## Rattus norvegicus Cog6 – Conserved oligomeric Golgi complex subunit 6 [Q68FP9]

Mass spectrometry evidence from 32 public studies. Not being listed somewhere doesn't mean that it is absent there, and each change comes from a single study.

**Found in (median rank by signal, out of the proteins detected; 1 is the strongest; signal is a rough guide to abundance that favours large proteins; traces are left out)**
prostate — #1100 of 3900 (1 study)
spermatocytes — #1400 of 4300 (1 study)
bone marrow mesenchymal stromal cells — #2000 of 7300 (1 study)
INS-1 832/13 cells — #1400 of 3200 (1 study)
kidney — #2300 of 7300 (3 studies, 1700 to 4100)
spermatids — #2000 of 4200 (1 study)
spinal cord — #2200 of 4900 (3 studies, 1100 to 3800)
NR8383 cells — #2400 of 6000 (1 study)
PC12 cells — #1700 of 2900 (2 studies, 860 to 2500)
testis — #1800 of 2900 (3 studies, 1500 to 2800)
INS-1E cells — #3400 of 10000 (1 study)
Sertoli cells — #2400 of 4400 (1 study)
liver — #2400 of 4100 (4 studies, 1300 to 3100)
lateral septum — #2300 of 3800 (1 study)
cerebellar white matter — #3000 of 4900 (1 study)
submandibular gland — #3000 of 4700 (1 study)
left atrium — #3400 of 5600 (1 study)
cultured neuronal cells — #3600 of 6300 (1 study)
hippocampus — #4200 of 8500 (2 studies, 3000 to 5300)
heart — #3800 of 6500 (2 studies, 3600 to 4000)
primitive heart tube — #4000 of 7100 (1 study)
right atrium — #3600 of 5700 (1 study)
left ventricle — #3600 of 5400 (1 study)
neurointermediate lobe of pituitary — #4600 of 7800 (1 study)
heart primordium — #4400 of 7200 (1 study)
kidney tubules — #4100 of 5900 (1 study)

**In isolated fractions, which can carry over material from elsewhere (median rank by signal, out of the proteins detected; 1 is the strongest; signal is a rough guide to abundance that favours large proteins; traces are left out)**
INS-1E cells, cytoplasm — #2000 of 6800 (1 study)

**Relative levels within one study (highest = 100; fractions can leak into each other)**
fractions of INS-1E cells: cytoplasm 100, whole 43, membranes 34, nucleus 12

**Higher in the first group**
7-day myotubes vs undifferentiated myoblasts, in membrane-enriched fraction of rat L6 myoblast cell line differentiated into myotubes: 1.3x (n=3)
morphine (10 mg/kg daily, 10 days) vs saline control, in liver microsomal fraction of adult male Wistar rats: 1.5x (n=3)

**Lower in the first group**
angiotumoroid (tumor cells plus microvascular fragments) vs microvascular fragment spheroid, in angiotumoroids of primary rat breast tumor cells co-cultured with adipose-derived microvascular fragments in low-attachment culture vs spheroids of rat adipose-derived microvascular fragments grown in low-attachment culture: 2.3x (n=4)

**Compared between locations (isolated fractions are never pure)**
cytoplasm vs total lysate, in Rattus norvegicus INS-1E cells: 1.6x higher (n=3)
membrane fraction vs total lysate, in Rattus norvegicus INS-1E cells: 1.5x lower (n=3)
nucleus vs total lysate, in Rattus norvegicus INS-1E cells: 3.4x lower (n=3)
testis vs kidney, in Rattus norvegicus: 1.9x higher (n=4)